**truB – Probable tRNA pseudouridine synthase B in Methanococcus maripaludis**

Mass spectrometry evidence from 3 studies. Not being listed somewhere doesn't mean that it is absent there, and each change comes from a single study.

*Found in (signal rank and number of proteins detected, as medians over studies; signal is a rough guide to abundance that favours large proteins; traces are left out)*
cultured cells  #490 of 730 (3 studies, 490 to 650)

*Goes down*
syntrophic coculture of Methanococcus maripaludis and Desulfovibrio vulgaris | HR2 coculture sample 300 vs ancestral coculture | 2.6× (n=5)
syntrophic coculture of Methanococcus maripaludis and Desulfovibrio vulgaris | HR2 coculture sample 1000 vs ancestral coculture | 2.9× (n=5)